Serine/threonine kinase 24 (STK24), Sus scrofa [A0A287B723]

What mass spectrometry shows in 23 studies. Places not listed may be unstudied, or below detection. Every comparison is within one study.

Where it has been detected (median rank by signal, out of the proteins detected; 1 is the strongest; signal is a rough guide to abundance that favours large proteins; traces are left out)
* pancreatic ductal organoids  no. 1000 of 8300 (1 study)
* granulosa cells  no. 740 of 4300 (1 study)
* lung lower lobe  no. 960 of 3200 (1 study)
* lung upper lobe  no. 930 of 2900 (1 study)
* proximal colon  no. 1100 of 3500 (1 study)
* pancreas  no. 1600 of 6500 (2 studies, 1500 to 1600)
* lung  no. 1400 of 4600 (1 study)
* cerebral cortex  no. 1400 of 4600 (1 study)
* jejunum  no. 760 of 1300 (1 study)
* endometrium  no. 1500 of 5100 (1 study)
* lung  no. 1400 of 4200 (2 studies, 1300 to 1600)
* IPEC-J2 cells  no. 980 of 2000 (1 study)
* jejunum  no. 1300 of 3500 (1 study)
* IPEC-J2 cells (Sus scrofa with Salmonella enterica)  no. 1000 of 2100 (1 study)
* anterior pituitary cells  no. 1900 of 6400 (1 study)
* caudate nucleus  no. 1700 of 5100 (1 study)
* jejunum (Sus scrofa domesticus with Porcine epidemic diarrhea virus)  no. 880 of 1300 (1 study)
* distal colon  no. 1500 of 3200 (1 study)
* pituitary gland  no. 2300 of 6400 (1 study)
* peripheral blood mononuclear cells  no. 1600 of 2800 (1 study)
* liver  no. 2400 of 5600 (1 study)
* artery  no. 1500 of 2100 (1 study)
* kidney  no. 2200 of 3300 (1 study)
* right atrium  no. 2800 of 5200 (1 study)
* heart left ventricle  no. 2300 of 3500 (1 study)
* left ventricle  no. 2700 of 5000 (1 study)
* duodenum  no. 2300 of 3500 (1 study)
* ileum  no. 2300 of 3300 (1 study)
* right ventricle  no. 2900 of 5000 (1 study)
* left atrium  no. 3200 of 5200 (1 study)

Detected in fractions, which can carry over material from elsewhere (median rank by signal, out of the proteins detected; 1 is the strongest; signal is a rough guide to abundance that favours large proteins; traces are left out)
* seminal plasma, extracellular vesicles  no. 310 of 1700 (2 studies, 300 to 320)